**Succinate--CoA ligase [ADP-forming] subunit alpha (sucD), Escherichia coli [P0AGE9]**

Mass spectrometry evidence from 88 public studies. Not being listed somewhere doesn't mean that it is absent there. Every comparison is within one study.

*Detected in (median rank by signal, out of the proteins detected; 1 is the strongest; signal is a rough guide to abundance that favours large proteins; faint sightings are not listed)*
• cultured cells (Escherichia coli with Piromyces finnis): no. 28 of 1600 (1 study)
• bdelloplasts (Escherichia coli with Bdellovibrio bacteriovorus): no. 26 of 670 (1 study)
• biofilm: no. 110 of 2100 (2 studies, 79 to 130)
• cultured cells: no. 100 of 1600 (72 studies, middle half 63 to 170)
• adhered cells: no. 99 of 1000 (1 study)
• cultured cells (Escherichia coli with Escherichia phage hildybeyeler): no. 190 of 2400 (1 study)
• cultured cells (Escherichia coli with Escherichia virus T7): no. 220 of 2700 (1 study)
• SNU-C5 cells (Homo sapiens with Escherichia coli): no. 4600 of 9100 (1 study)

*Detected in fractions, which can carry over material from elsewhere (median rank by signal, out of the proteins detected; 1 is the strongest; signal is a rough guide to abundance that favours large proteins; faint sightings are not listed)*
• cultured cells, soluble high molecular weight fraction: no. 84 of 1800 (1 study)
• colony biofilm, outer membrane and extracellular matrix: no. 49 of 610 (1 study)
• cultured cells, Tris-soluble fraction: no. 69 of 830 (1 study)
• culture medium (Escherichia phage lambda with Escherichia coli): no. 96 of 1500 (1 study)
• cultured cells, inclusion bodies: no. 110 of 1100 (1 study)
• cultured cells, soluble fraction: no. 230 of 2100 (1 study)
• cultured cells, insoluble fraction: no. 220 of 1900 (3 studies, 120 to 260)
• cultured cells, protein aggregates: no. 280 of 2400 (1 study)
• cultured cells, membrane vesicles, gradient fraction 11: no. 300 of 1900 (1 study)
• cultured cells, OOPS interphase: no. 240 of 1100 (1 study)
• cultured cells, membranes: no. 270 of 1300 (1 study)
• cultured cells, 20S particles: no. 290 of 1100 (1 study)
• cultured cells, membrane vesicles, gradient fraction 10: no. 300 of 1100 (1 study)
• cultured cells, 30S ribosomal particles: no. 290 of 1000 (1 study)
• cultured cells, membrane vesicles: no. 400 of 1500 (1 study)
• cultured cells, membrane vesicles, gradient fraction 8: no. 530 of 2000 (1 study)

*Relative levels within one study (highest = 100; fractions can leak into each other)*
• fractions of cultured cells: membrane vesicles, gradient fraction 11 100, membrane vesicles 70, membrane vesicles, gradient fraction 10 68, membrane vesicles, gradient fraction 8 63, down to membrane vesicles, gradient fraction 3 34
• fractions of cultured cells: Tris-soluble fraction 100, Tris/Triton X-100-soluble fraction 3

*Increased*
• Escherichia coli MG1655 cells grown in LB | dnaKJ deletion vs wild type | 2.8× (n=2)
• Escherichia coli MG1655 cells grown in LB | dnaKJ and lon deletion vs wild type | 2.4× (n=2)
• Escherichia coli BW25113 cultures carrying the pMW118 vector | ssrA deletion vs wild type, both with pMW118 vector | 1.5× (n=3)
• Escherichia coli W3110 Δrha cells carrying a rhamnose-inducible expression vector, grown in LB | periplasmic hGH production (DsbA signal peptide) vs empty vector | 1.7× (n=3)
• Escherichia coli W3110 Δrha cells carrying a rhamnose-inducible expression vector, grown in LB | periplasmic hGH production (OmpA signal peptide) vs empty vector | 1.9× (n=3)
• Escherichia coli W3110 Δrha cells carrying a rhamnose-inducible expression vector, grown in LB | periplasmic hGH production (PhoA signal peptide) vs empty vector | 1.7× (n=3)
• uropathogenic Escherichia coli CFT073 cells grown in MOPS glucose minimal medium | aerobic vs anaerobic growth, wild type | 5× (n=3)
• Escherichia coli K-12 MG1655 cells grown in MOPS glucose minimal medium | aerobic vs anaerobic growth, wild type | 5.1× (n=3)
• Escherichia coli MG1655 cultures grown to mid-log phase | relA spoT double mutant vs wild type | 2.1× (n=3)
• Escherichia coli K-12 DH5α cells grown in M9LB medium | exponential phase vs lag phase | 1.5× (n=3)
• OOPS interphase (protein-RNA adducts) from UV-cross-linked Escherichia coli K-12 DH5α cells grown in M9LB medium | exponential phase vs lag phase | 1.7× (n=3)
• Escherichia coli K-12 MG1655 cells grown in Gutnick minimal medium and nitrogen-starved for 24 h | hfq deletion vs wild type | 1.4× (n=3)
• Escherichia coli ATCC 25922 cultures in LB medium | recA deletion vs wild type, both treated with ciprofloxacin | 1.9× (n=6)
• Escherichia coli BW25113 cells grown anaerobically in LB with nitrate | mnmA deletion vs wild type | 1.7× (n=3)
• Escherichia coli BW25113 cells grown anaerobically in LB with nitrate | 2,2'-dipyridyl (iron chelation) vs no chelator, in tusA deletion | 1.5× (n=3)
• Escherichia coli K-12 MG1655 cultures in minimal medium | 0.45 mM glyphosate from start (chronic) vs vehicle control | 1.5× (n=3)
• Escherichia coli K-12 MG1655 cultures in minimal medium | 0.95 mM glyphosate from start (chronic) vs vehicle control | 1.9× (n=3)
• human SNU-C5 colorectal cancer cells | EPEC-0 infection (2 h) vs uninfected | 30× (n=2)
• human SNU-C5 colorectal cancer cells | EPEC-1 infection (2 h) vs uninfected | 170× (n=2)
• human SNU-C5 colorectal cancer cells | EPEC-2 infection (2 h) vs uninfected | 130× (n=2)
• human SNU-C5 colorectal cancer cells | EPEC-1 TirAA infection (2 h) vs uninfected | 180× (n=2)

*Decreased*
• Escherichia coli K-12 cells | editing-deficient IleRS vs wild-type IleRS, both with clpB deletion and valine added | 1.7× (n=4)
• Escherichia coli K-12 cells | editing-deficient IleRS vs wild-type IleRS, both with clpB deletion and norvaline added | 2.2× (n=4)
• Escherichia coli K-12 cells | valine added vs no addition, editing-deficient IleRS with clpB deletion | 2.1× (n=4)
• Escherichia coli K-12 cells | norvaline added vs no addition, editing-deficient IleRS with clpB deletion | 2.2× (n=4); this study has 2 more such comparisons
• Escherichia coli K-12 MG1655 cells grown in MOPS glucose minimal medium | fur deletion vs wild type, aerobic growth | 1.6× (n=3)
• Escherichia coli K-12 cells growing in LB | 90 min outgrowth vs stationary phase (0 min) | 3.8× (n=2)
• Escherichia coli K-12 DH5α cells grown in M9LB medium | early stationary phase vs exponential phase | 1.7× (n=3)
• OOPS interphase (protein-RNA adducts) from UV-cross-linked Escherichia coli K-12 DH5α cells grown in M9LB medium | early stationary phase vs exponential phase | 2× (n=3)
• Escherichia coli K-12 MG1655 cells grown in Gutnick minimal medium and nitrogen-starved for 24 h | sdsR deletion vs wild type | 1.8× (n=3)
• Escherichia coli ATCC 25922 grown to early stationary phase in Mueller-Hinton broth | nitroxoline-resistant mutant M1 vs wild type | 3.3× (n=4)
• Escherichia coli ATCC 25922 grown to early stationary phase in Mueller-Hinton broth | nitroxoline-resistant mutant M7 vs wild type | 2.5× (n=4)
• Escherichia coli ATCC 25922 grown to early stationary phase in Mueller-Hinton broth | nitroxoline-resistant mutant M10 vs wild type | 3.6× (n=4)
• Escherichia coli K-12 MG1655 cultures | lon E240K suppressor vs rnpA49 parent, both at 30 C | 2× (n=2)
• Escherichia coli K-12 MG1655 cultures | lon E240K suppressor vs rnpA49 parent, both at 40 C | 1.9× (n=2)
• Escherichia coli K-12 MG1655 cultures | 5x rnpA49 amplification vs rnpA49 parent, both at 40 C | 1.4× (n=2)
• Escherichia coli BW25113 cells grown anaerobically in LB with nitrate | tusA deletion vs wild type | 1.7× (n=3)
• formatotrophic engineered Escherichia coli strains carrying a mevalonate pathway plasmid, grown on formate and glucose | K4M-derived strains (cnFDH) vs K4e parent (psFDH), during mevalonate production | 1.8× (n=4)
• Escherichia coli ATCC 25922 cells grown in LB to early stationary phase | corramycin (0.125x MIC) vs DMSO | 1.9× (n=4)
• engineered formatotrophic Escherichia coli K4 strains carrying the mevalonate pathway plasmid | K4M* strain vs K4e parental strain, during mevalonate production | 2× (n=4)
• engineered formatotrophic Escherichia coli K4 strains carrying the mevalonate pathway plasmid | evolved K4Me1 vs K4e parental strain, during mevalonate production | 2× (n=4)
• Escherichia coli BW25113 cells grown in Mueller Hinton broth, exponential phase | tolC ybjP double deletion vs wild type, exponential phase | 1.5× (n=3)

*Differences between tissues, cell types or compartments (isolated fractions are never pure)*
• Escherichia coli K-12 MG1655 cells grown in LB to early stationary phase | Tris/Triton X-100-soluble fraction vs Tris-soluble fraction | 24× lower (n=3)